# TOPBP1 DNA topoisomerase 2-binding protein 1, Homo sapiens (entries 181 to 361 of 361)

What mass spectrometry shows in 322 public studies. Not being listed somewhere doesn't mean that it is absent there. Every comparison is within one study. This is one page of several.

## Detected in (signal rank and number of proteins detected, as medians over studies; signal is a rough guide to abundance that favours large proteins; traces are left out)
  NCI-H2030 cells | rank 4800 of 7900 (1 study)
  MV4-11 cells | rank 4600 of 7400 (3 studies, 3600 to 5400)
  BE(2)-C cells | rank 4700 of 7400 (1 study)
  LNCaP cells | rank 5200 of 8800 (1 study)
  Caco-2 cells (Homo sapiens with Severe acute respiratory syndrome coronavirus 2) | rank 4800 of 7400 (1 study)
  fibroblasts (Homo sapiens with human cytomegalovirus) | rank 4500 of 6600 (1 study)
  glioma stem cells | rank 5200 of 8500 (2 studies, 4900 to 5500)
  T24 cells | rank 5000 of 7700 (2 studies, 3600 to 6400)
  SK-MEL-2 cells | rank 4600 of 6600 (1 study)
  NB1 cells | rank 5200 of 8300 (2 studies, 4600 to 5800)
  MDA-MB-231 cells | rank 5500 of 9400 (3 studies, 5200 to 6300)
  medulloblastoma | rank 4800 of 7200 (1 study)
  1BR3-hTERT cells | rank 5100 of 7400 (1 study)
  iPSC-derived dopaminergic neurons | rank 5600 of 8800 (1 study)
  DLD-1 cells | rank 5700 of 8900 (3 studies, 1600 to 5900)
  HepG2 cells | rank 5500 of 8200 (1 study)
  HMC3 cells | rank 5500 of 8100 (2 studies, 5300 to 5600)

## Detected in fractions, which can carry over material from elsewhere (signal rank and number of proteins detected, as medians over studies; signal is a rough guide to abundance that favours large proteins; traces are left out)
  MCF-12F cells, mitochondria | rank 140 of 2100 (1 study)
  T47D cells, mitochondria | rank 340 of 2100 (1 study)
  MDA-MB-231 cells, mitochondria | rank 360 of 2100 (1 study)
  Huh7 cells, nucleus | rank 510 of 4200 (1 study)
  fibroblasts, nucleus (Homo sapiens with Murine respirovirus) | rank 880 of 6600 (1 study)
  fibroblasts, nucleus | rank 890 of 6600 (1 study)
  HAP1 cells, nucleus | rank 660 of 2400 (1 study)
  HEK293 cells, chromatin | rank 980 of 4500 (1 study)
  KBM-7 cells, chromatin | rank 970 of 3200 (1 study)
  HEK293F cells, nucleus | rank 1500 of 5100 (1 study)

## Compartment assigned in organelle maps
  nucleus | NCI-H1568 cells, NCI-H1975 cells, NCI-H2009 cells, NCI-H727 cells, HEK293 cells
  nucleosol | HCC827 cells, MCF7 cells, NCI-H322 cells

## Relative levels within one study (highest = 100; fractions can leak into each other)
  bone cancer cell lines 100, esophagus cancer cell lines 84, endometrium cancer cell lines 76, upper aerodigestive tract cancer cell lines 70, down to kidney cancer cell lines 39
  embryoid bodies 100, induced pluripotent stem cells 89, foreskin fibroblasts 35
  HEL92.1.7 cells 100, PLB-985 cells 93, ML-2 cells 92, RS4;11 cells 92, down to ME-1 cells 13
  COR-L24 cells 100, SU.86.86 cells 43, KYSE-270 cells 40, TT cells 6
  HEK293T cells 100, HCT116 cells 75, U2OS cells 69, RPE1 cells 42
  Panc 10.05 cells 100, MIA PaCa-2 cells 73, PANC-1 cells 40, SW1990 cells 14, down to AsPC-1 cells 3
  HEK293 cells 100, K562 cells 38, Jurkat cells 35, U2OS cells 28, down to HepG2 cells 4
  fractions of neural stem cells: nucleus 100, whole 36, cytosol 32
  fractions of HEK293T cells: REEP5-positive ER membrane vesicles 100, whole 58, microsomes 43

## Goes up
  22Rv1 prostate cancer cells vs benign RWPE-1 cells, both in MEM, in human 22Rv1 prostate cancer cells vs human RWPE-1 benign prostate epithelial cells: 1.5× (n=3)
  adrenocortical tumour vs normal adrenal tissue, in adrenal gland tissue from children: 2.2× (n=32)
  EBV infection (2 days) vs uninfected, in primary B cells isolated from human peripheral blood and cultured: 1.7× (n=3)
  EBV infection (4 days) vs uninfected, in primary B cells isolated from human peripheral blood and cultured: 4× (n=3)
  EBV infection (7 days) vs uninfected, in primary B cells isolated from human peripheral blood and cultured: 3.1× (n=3)
  EBV infection (14 days) vs uninfected, in primary B cells isolated from human peripheral blood and cultured: 2.4× (n=3)
  EBV infection (28 days) vs uninfected, in primary B cells isolated from human peripheral blood and cultured: 2× (n=3)
  heat shock vs control, in crude chromatin fraction of human HEK293 cells: 3.1× (n=3)
  heat shock followed by recovery vs control, in crude chromatin fraction of human HEK293 cells: 2.4× (n=3)
  NCGC-6782 (1 µM, 24 h) vs DMSO, in human HT-1080 cells: 2× (n=4)
  10 h (G2) vs 0 h after release from palbociclib arrest, in human hTERT-RPE-1 cells synchronised with palbociclib: 1.4× (n=2)
  15 h (M/early G1) vs 0 h after release from palbociclib arrest, in human hTERT-RPE-1 cells synchronised with palbociclib: 1.5× (n=2)
  day 1 vs day 0 of neuronal differentiation, in H9 human embryonic stem cells differentiating into induced neurons by NGN2 induction: 1.3× (n=2)
  squamous cell carcinoma vs adenocarcinoma, in early-stage non-small cell lung cancer tumours: 1.4× (n=32)
  large cell carcinoma vs adenocarcinoma, in early-stage non-small cell lung cancer tumours: 1.4× (n=22)
  large cell neuroendocrine carcinoma vs adenocarcinoma, in early-stage non-small cell lung cancer tumours: 1.9× (n=10)
  CPSF6 knockdown vs non-silencing control, both at 32 °C, in human U-2 OS osteosarcoma cells: 2.6× (n=4)
  32 °C vs 37 °C in CPSF6 knockdown cells, in human U-2 OS osteosarcoma cells: 1.7× (n=4)

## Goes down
  6 Gy irradiation (48 h) vs untreated, in PBRM1 knockout cells, in human 1BR3-hTERT immortalized fibroblasts: 3.1× (n=2)
  cisplatin vs dimethylformamide vehicle, in human A549 lung carcinoma cells: 1.6× (n=5)
  cortical organoids (IDMA medium) vs undifferentiated iPSCs, in 10-week cortical organoids differentiated from human induced pluripotent stem cells vs human induced pluripotent stem cells (UCLiOO017-A-1 line): quantified only in iPSC (n=3)
  14 days of differentiation (PBS) vs undifferentiated, in human neural stem cells differentiated in culture for 14 days vs human neural stem cells in culture: quantified only in undifferentiated (n=3)
  5 µM FRB56 vs untreated, in patient-derived GNS166 glioma stem cells cultured as adherent neural stem cell cultures: 1.7× (n=4)
  gefitinib-resistant HCC827/GR vs parental HCC827, in human HCC827 lung adenocarcinoma cells: 1.9× (n=3)
  PHD2 and GSTP1 double knockout vs control, in human HT29 colorectal cancer cells: 1.8× (n=3)
  replicative senescent vs proliferative, both ATP-supplemented, in NP-40-insoluble fraction of human IMR90 lung fibroblasts: 1.6× (n=4)
  replicative senescent vs proliferative, in total lysate of human IMR90 lung fibroblasts: quantified only in Proliferative (n=4)
  Inflachromene (5 days) vs untreated, in proliferative early-passage human IMR90 lung fibroblasts: quantified only in untreated (n=3)
  DMAG-17 (3 days) vs untreated, in proliferative early-passage human IMR90 lung fibroblasts: 1.7× (n=3)
  serum starvation (0.01% FBS, 1 day) vs complete medium, in proliferative early-passage human IMR90 lung fibroblasts: 3.4× (n=3)
  hydrogen peroxide (2 h, lysed 24 h later) vs untreated, in proliferative early-passage human IMR90 lung fibroblasts: 1.7× (n=3)
  replicative senescence vs proliferative cells, in human IMR90 lung fibroblasts: 2× (n=4)
  induced hepatocytes vs iPSCs, both control, in induced hepatocytes differentiated from human iPSCs in culture vs human induced pluripotent stem cells: 1.8× (n=5)
  day 8 vs day 0 of neuronal differentiation, in H9 human embryonic stem cells differentiating into induced neurons by NGN2 induction: 1.3× (n=2)
  day 10 vs day 0 of neuronal differentiation, in H9 human embryonic stem cells differentiating into induced neurons by NGN2 induction: 1.3× (n=2)
  day 7 of neuronal induction vs undifferentiated iPSCs, in human iPSC-derived cells carrying doxycycline-inducible NGN2, cultured feeder-free: 3× (n=3)
  day 14 of neuronal induction vs undifferentiated iPSCs, in human iPSC-derived cells carrying doxycycline-inducible NGN2, cultured feeder-free: 2.7× (n=3)
  day 60 vs day 5 of maturation, wild type, in human iPSC-derived cardiomyocytes: 21× (n=3)
  day 60 vs day 5 of maturation, cTnC D65A mutant, in human iPSC-derived cardiomyocytes: 2.9× (n=3)
  iPSC-derived endothelial cells (day 21) vs undifferentiated iPSCs, in human iPSC-derived endothelial cells vs human induced pluripotent stem cells: 4.2× (n=3)
  day 17 of differentiation vs day 0, in human induced pluripotent stem cells differentiated into keratinocytes in culture: 2.3× (n=5)
  day 7 of neuronal differentiation vs undifferentiated iPSCs, in human KOLF2.1J iPSCs differentiated into neurons in culture: 4.9× (n=5)
  day 10 of neuronal differentiation vs undifferentiated iPSCs, in human KOLF2.1J iPSCs differentiated into neurons in culture: 4.2× (n=5)
  day 14 of neuronal differentiation vs undifferentiated iPSCs, in human KOLF2.1J iPSCs differentiated into neurons in culture: 6.1× (n=5)
  day 21 of neuronal differentiation vs undifferentiated iPSCs, in human KOLF2.1J iPSCs differentiated into neurons in culture: 5.1× (n=5)
  day 28 of neuronal differentiation vs undifferentiated iPSCs, in human KOLF2.1J iPSCs differentiated into neurons in culture: 8.3× (n=5)
  day 5 vs day 0 of doxycycline-induced NGN3 differentiation, in human NGN3-inducible iPSC-derived neurons (NGN3m line) differentiated in culture: quantified only in Day 0 (n=3)
  day 5 vs day 3 of doxycycline-induced NGN3 differentiation, in human NGN3-inducible iPSC-derived neurons (NGN3m line) differentiated in culture: quantified only in Day 3 (n=3)
  day 4 of differentiation vs day 0 iPSCs, in human Ff-I01 iPSCs differentiated into hepatocyte-like cells in 2D culture: 2× (n=2)
  day 7 of differentiation vs day 0 iPSCs, in human Ff-I01 iPSCs differentiated into hepatocyte-like cells in 2D culture: 1.4× (n=3)
  day 11 of differentiation vs day 0 iPSCs, in human Ff-I01 iPSCs differentiated into hepatocyte-like cells in 2D culture: 1.4× (n=3)
  day 13 of differentiation vs day 0 iPSCs, in human Ff-I01 iPSCs differentiated into hepatocyte-like cells in 2D culture: 2.1× (n=3); this study has 2 more such comparisons
  PMA vs untreated, in SNORD98-inactivated cells, in human K562 cells with SNORD98 gene inactivated: quantified only in SNORD98 KO untreated (n=4)
  PMA vs untreated, in SNORD91A-inactivated cells, in human K562 cells with SNORD91A gene inactivated: quantified only in SNORD91A KO untreated (n=4)
  heat shock (0 h recovery) vs mock shock, in NP-40-soluble proteins of human K562 cells: 1.7× (n=3)
  heat shock (1 h recovery) vs mock shock, in NP-40-soluble proteins of human K562 cells: 1.6× (n=3)
  heat shock (2 h recovery) vs mock shock, in NP-40-soluble proteins of human K562 cells: 1.7× (n=3)
  heat shock (3 h recovery) vs mock shock, in NP-40-soluble proteins of human K562 cells: 1.5× (n=3)
  differentiation day 1 (24 h) vs proliferating myoblasts (day -1), in immortalized human KM155C25 skeletal muscle satellite cells: 1.4× (n=3)
  differentiation day 2 (48 h) vs proliferating myoblasts (day -1), in immortalized human KM155C25 skeletal muscle satellite cells: 1.9× (n=3)
  differentiation day 3 (72 h) vs proliferating myoblasts (day -1), in immortalized human KM155C25 skeletal muscle satellite cells: 1.9× (n=3)
  differentiation day 4 (96 h) vs proliferating myoblasts (day -1), in immortalized human KM155C25 skeletal muscle satellite cells: 1.9× (n=3)
  10 nM R1881 vs ethanol vehicle, in human LNCaP cells grown in charcoal-stripped serum medium: 2.9× (n=3)
  compound T (48 h) vs DMSO, in human LNCaP cells: 2.1× (n=3)
  STARD7 shRNA knockdown vs control shRNA, in human MCF7 breast cancer cells: 3.9× (n=3)
  palbociclib (7 days) vs DMSO, in serum-containing medium, in human MDA-MB-231 breast cancer cells: 1.7× (n=2)
  palbociclib (7 days) vs DMSO, serum-free medium for the last 24 h, in human MDA-MB-231 breast cancer cells: 1.6× (n=3)
  doxycycline-induced CTTN knockdown vs uninduced, in Mel-167 circulating melanoma tumor cell line with doxycycline-inducible CTTN shRNA: 1.8× (n=3)
  palbociclib (24 h) vs DMSO, in human MM.1S multiple myeloma cells: 1.5× (n=2)
  YKL-06-102 (24 h) vs DMSO, in human MM.1S multiple myeloma cells: 1.4× (n=2)
  E14 (1 µM, 18 h) vs DMSO, in human MM.1S multiple myeloma cells: 1.5× (n=4)
  100 nM crenolanib vs DMSO control, in human MOLM-14 acute myeloid leukemia cells: 1.9× (n=3)
  crenolanib plus HPI-1 combination vs DMSO control, in human MOLM-14 acute myeloid leukemia cells: 1.9× (n=3)
  ALKAL2 with lorlatinib vs ALKAL2 alone, 24 h, in human NB1 neuroblastoma cells: 1.4× (n=2)
  DOT1L inhibitor plus EZH2 inhibitor vs DMSO, in human OCI-Ly18 diffuse large B cell lymphoma cells: 1.6× (n=4)
  doxycycline-induced CDS2 knockout vs DMSO vehicle, in human OMM2.5 uveal melanoma cells expressing Cas9 with a doxycycline-inducible CDS2 sgRNA: 1.9× (n=3)
  RMC-7977 (24 h) vs DMSO, in human PANC-1 pancreatic cancer cells: 1.6× (n=3)
  RMC-7977 (168 h) vs DMSO, in human PANC-1 pancreatic cancer cells: 2× (n=3)
  PC3 prostate cancer cells vs benign RWPE-1 cells, both in MEM, in human PC3 prostate cancer cells vs human RWPE-1 benign prostate epithelial cells: 1.6× (n=3)
  compound T (48 h) vs DMSO, in human PC3 cells: 2.2× (n=3)
  FT671 vs DMSO, undifferentiated, in human SH-SY5Y neuroblastoma cells: 3.5× (n=3)
  differentiation for 10 days vs undifferentiated, wild type, in human SH-SY5Y neuroblastoma cells: 2.4× (n=3)
  hypoxia vs normoxia, both at pH 6.4, in human SW1222 colorectal cancer cells: 1.9× (n=3)
  acidic pH 6.4 vs pH 7.4, both in hypoxia, in human SW1222 colorectal cancer cells: 2.1× (n=3)
  TBXT-inhibiting DARPin D4 vs control DARPin E3_5, both with non-targeting sgRNA, in human UM-Chor1 chordoma cells expressing Cas9: 1.7× (n=3)

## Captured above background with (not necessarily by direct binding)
  GFP-USP11(C318S) pull-down vs GFP alone, in anti-GFP pull-downs from human 293 cells: quantified only in USP11 C318S (n=3)
  BirA*-TLK2 pull-down vs BirA* alone, in streptavidin pull-downs of biotinylated proteins from human AD-293 cells transiently expressing BirA* fusions, grown with biotin: 3.7× (n=9)
  modified AMANZI A RNA pull-down vs sense control RNA pull-down, in RNA pull-downs from nuclear extract of human cultured cells: 2.3× (n=3)
  unmodified AMANZI A RNA pull-down vs sense control RNA pull-down, in RNA pull-downs from nuclear extract of human cultured cells: 2.5× (n=3)
  BirA*-ARGLU1 pull-down vs BirA* alone, both vehicle-treated, in BioID streptavidin pull-downs of BirA*-ARGLU1 from human Flp-In T-REx 293 cells vs streptavidin pull-downs of BirA* control from human Flp-In T-REx 293 cells: quantified only in ARGLU1 vehicle (n=2)
  TurboID-PARP7 pull-down vs parental cells without TurboID, in streptavidin pull-downs of biotinylated proteins from human HAP1 cells: quantified only in TurboID-PARP7 (n=3)
  SRBD1-HA pull-down vs parental cells without HA tag, in anti-HA pull-downs from formaldehyde-crosslinked human HAP1 cells: 2.9× (n=4)
  anti-IGF2BP3 pull-down vs control IgG, DMSO vehicle, in anti-IGF2BP3 or control IgG immunoprecipitates from human HCT116 cells: 31× (n=3)
  anti-IGF2BP3 pull-down vs control IgG, tunicamycin, in anti-IGF2BP3 or control IgG immunoprecipitates from human HCT116 cells: 24× (n=3)
  anti-IGF2BP3 pull-down with RNase wash vs control IgG, DMSO vehicle, in anti-IGF2BP3 or control IgG immunoprecipitates from human HCT116 cells: 44× (n=3)
  BirA*Flag-tLT330 pull-down vs BirA*Flag alone, in streptavidin pull-downs from human HEK293 cells: 3.2× (n=3)
  ZBTB7A-GFP pull-down vs GFP alone, in anti-GFP chromatin pull-downs from human HEK293T cells with doxycycline-induced GFP-tagged protein: quantified only in ZBTB7A-GFP (n=2)
  TurboID-FOXL1 pull-down vs TurboID alone, in streptavidin pull-downs from human 293T cells expressing TurboID: 6.6× (n=3)
  MAFG miniTurbo pull-down (DMSO) vs NLS-miniTurbo control, in streptavidin pull-downs of biotinylated proteins from human HEK293T cells expressing miniTurbo fusions: 16× (n=2)
  anti-TOPBP1 pull-down vs control IgG pull-down, in anti-TOPBP1 or control IgG pull-downs from human HEK293TN cells: quantified only in TOPBP1 IP (n=9)
  EV RNA-tagged pull-down vs control, 3 h co-incubation, in RNA-binding protein pull-downs from human Jurkat T cells co-incubated with EVs from RBE cells: quantified only in EV RNA 3 h (n=3)
  C/EBPα p42-BirA vs BirA alone, in neutravidin pull-downs of biotinylated proteins from human NB4 cells expressing BirA ligase: 2.9× (n=8)
  C/EBPα p30-BirA vs BirA alone, in neutravidin pull-downs of biotinylated proteins from human NB4 cells expressing BirA ligase: 2.8× (n=4)
  EZH2 ProtA-TurboID vs IgG control, after DMSO, in human NCI-H69 small cell lung cancer cells: 2.5× (n=3)
  3D spheres enriched for cancer stem cells vs adherent 2D culture, in primary high-grade serous ovarian cancer cells derived from patient ascites and cultured ex vivo: 3.5× (n=10)
  TurboID-Δ40p53α pull-down vs TurboID alone, in streptavidin pull-downs from human U2OS Flp-In T-REx cells expressing TurboID fusions, induced with tetracycline for 24 h: 3.6× (n=3)

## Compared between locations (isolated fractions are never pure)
  nuclear fraction vs cytoplasmic fraction, in Homo sapiens HEK293F cells: 5.9× higher (n=4)
  microsomes vs cell lysate, in human HEK293T cells expressing cleavable epitope-tagged REEP5: 1.3× lower (n=3)
  nucleus vs whole cell input, in human neural stem cells: 2.4× higher (n=4)
  nucleus vs cytosol, in human neural stem cells: 2.8× higher (n=4)
  RKO cells vs iPSCs, in Homo sapiens: 1.5× higher (n=3)

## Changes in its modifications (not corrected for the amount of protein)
  K1506 acetylation (Q92547): KANSL2 knockout vs wild type, in human JJN3 multiple myeloma cells: 1.6× lower (n=4)
  K1513 acetylation (Q92547): MS-275 (3 µM, 24 h) vs untreated, in human HAP1 cells: 1.3× higher (n=3)
  K283 acetylation (Q92547): MS-275 (3 µM, 24 h) vs untreated, in human HAP1 cells: 1.4× lower (n=3)
  S1504 phosphorylation (Q92547): MRTX1257 (72 h) vs DMSO, in human NCI-H358 lung cancer cells: 1.9× lower (n=4)
  S805 phosphorylation (Q92547): MRTX1257 (24 h) vs DMSO, in human MIA PaCa-2 pancreatic cancer cells: 1.3× lower (n=4)
  S805 phosphorylation (Q92547): vvDD-IL2 vaccinia virus infection vs mock, in human PANC-1 pancreatic carcinoma cells: 1.4× lower (n=4)
  S817 phosphorylation (Q92547): 30 min anti-IgM stimulation vs unstimulated, both with DMSO solvent, in human BL-2 Burkitt lymphoma cells: 2.4× higher (n=2)
  S817 phosphorylation (Q92547): 10% serum (10 min) vs untreated, in human HaCaT cells: 7.1× higher (n=4)
  S860 and/or S864 phosphorylation (Q92547): vvDD-IL2 vaccinia virus infection vs mock, in human PANC-1 pancreatic carcinoma cells: 1.3× lower (n=4)
  S864 phosphorylation (Q92547): 30 min anti-IgM stimulation vs unstimulated, both with DMSO solvent, in human BL-2 Burkitt lymphoma cells: 2.9× lower (n=2)
  S864 phosphorylation (Q92547): Salmonella infection (30 min) vs uninfected, in human HCT116 cells: 2.7× lower (n=3)
  S864 phosphorylation (Q92547): Salmonella infection (2 h) vs uninfected, in human HCT116 cells: 5.5× lower (n=3)
  S864 phosphorylation (Q92547): Salmonella infection for 2 h vs 30 min, in human HCT116 cells: 2.3× lower (n=3)
  S864 phosphorylation (Q92547): cisplatin for 24 h vs untreated, V5 control cells, in human OVCAR5 ovarian cancer cells: 2.1× higher (n=4)
  S864 phosphorylation (Q92547): copanlisib (24 h) vs vehicle control (24 h), in human pancreatic ductal adenocarcinoma cells: 2× lower (n=3)
  S864 phosphorylation (Q92547): copanlisib plus subasumstat (24 h) vs vehicle control (24 h), in human pancreatic ductal adenocarcinoma cells: 1.9× lower (n=3)
  S888 phosphorylation (Q92547): carboplatin vs untreated, control siRNA, in human 59M ovarian cancer cells: 3.2× higher (n=4)
  S888 phosphorylation (Q92547): 30 min anti-IgM stimulation vs unstimulated, both with DMSO solvent, in human BL-2 Burkitt lymphoma cells: 2.2× lower (n=2)
  S888 phosphorylation (Q92547): MRTX1257 (72 h) vs DMSO, in human NCI-H358 lung cancer cells: 1.5× lower (n=4)
  S888 phosphorylation (Q92547): Salmonella infection (30 min) vs uninfected, in human HCT116 cells: 2.1× lower (n=3)
  S888 phosphorylation (Q92547): PIM3 overexpression vs control, in human liver cancer cells: 1.6× higher (n=3)
  S888 phosphorylation (Q92547): cisplatin for 24 h vs untreated, V5 control cells, in human OVCAR5 ovarian cancer cells: 2× higher (n=4)
  S888 phosphorylation (Q92547): cisplatin for 24 h vs untreated, V5-CT45 cells, in human OVCAR5 ovarian cancer cells: 1.7× higher (n=4)
  S888 phosphorylation (Q92547): DYRK1B-SFB overexpression (doxycycline, 36 h) vs DYRK1B control line, in human RPE1 epithelial cells: 1.4× lower (n=2)
  S888 phosphorylation (Q92547): DYRK1A(WT)-SFB overexpression vs parental, in human RPE-1 retinal pigment epithelial cells: 1.9× lower (n=4)
  S888 phosphorylation (Q92547): kinase-dead DYRK1A(K188R)-SFB vs wild-type DYRK1A-SFB overexpression, in human RPE-1 retinal pigment epithelial cells: 1.5× higher (n=4)
  S888 phosphorylation (Q92547): 10 µM L41 (72 h) vs untreated, in human U251 glioblastoma cells: 1.5× higher (n=4)
  S888 phosphorylation (Q92547): 10 µM ALGERNON (72 h) vs untreated, in human U251 glioblastoma cells: 1.6× higher (n=4)
  S888 phosphorylation (Q92547): ionizing irradiation vs untreated, urea lysis, in human U2OS osteosarcoma cells: 2.5× higher (n=3)
  S888 phosphorylation (Q92547): ionizing irradiation vs untreated, RNA-Bee lysis, in human U2OS osteosarcoma cells: 3× higher (n=3)
  T1062 phosphorylation (Q92547): 10% serum (10 min) vs untreated, in human BT-474 cells: 2.3× lower (n=4)
  T822 phosphorylation (Q92547): MRTX1257 (24 h) vs DMSO, in human NCI-H358 lung cancer cells: 2× lower (n=4)